**Chlorocebus sabaeus COMM domain containing 9 (COMMD9)**

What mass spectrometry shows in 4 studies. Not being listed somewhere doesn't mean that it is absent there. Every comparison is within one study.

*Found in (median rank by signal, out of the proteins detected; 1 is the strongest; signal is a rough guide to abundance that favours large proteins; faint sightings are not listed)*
• Vero E6 cells: #2300 of 5100 (2 studies, 2200 to 2400)
• Vero E6 cells (Chlorocebus sabaeus with Severe acute respiratory syndrome coronavirus 2): #2600 of 4400 (3 studies, 2100 to 3000)
• COS-7 cells: #4300 of 7900 (1 study)